Title: Human HEK293 mitoplasts lacking ATP synthase subunits c and OSCP, with and without additional ATPAF1 and ATPAF2 deletion

Mitoplasts were isolated from HEK293 cells lacking ATP synthase subunit c and the OSCP subunit. In these cells the catalytic F1-module can assemble but cannot attach to the membrane part of the enzyme. The comparison is with a derivative line in which both F1 assembly factors, ATPAF1 (which assists the β-subunits) and ATPAF2 (which assists the α-subunits), were also disrupted.

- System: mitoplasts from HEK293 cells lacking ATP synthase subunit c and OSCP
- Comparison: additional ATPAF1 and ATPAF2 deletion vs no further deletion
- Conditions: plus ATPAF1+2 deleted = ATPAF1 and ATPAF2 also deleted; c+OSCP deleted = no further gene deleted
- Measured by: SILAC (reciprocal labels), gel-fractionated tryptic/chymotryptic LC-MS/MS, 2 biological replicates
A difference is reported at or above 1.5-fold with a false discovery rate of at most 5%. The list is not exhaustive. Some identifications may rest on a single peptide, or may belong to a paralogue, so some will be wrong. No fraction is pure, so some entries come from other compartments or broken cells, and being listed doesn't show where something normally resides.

Of 2799 proteins compared, none was higher and 3 lower in “plus ATPAF1+2 deleted” than in “c+OSCP deleted”.

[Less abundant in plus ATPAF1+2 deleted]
- ATP5F1C, ATP synthase F(1) complex subunit gamma, mitochondrial [11x]
- ATP5F1A, ATP synthase F(1) complex subunit alpha, mitochondrial [10x]
- ATP5F1B, ATP synthase F(1) complex subunit beta, mitochondrial [9.5x]

The core F1 subunits α, β and γ all decline about tenfold. This is consistent with a failure of F1 assembly when both chaperones are missing. The lines are separately derived CRISPR clones.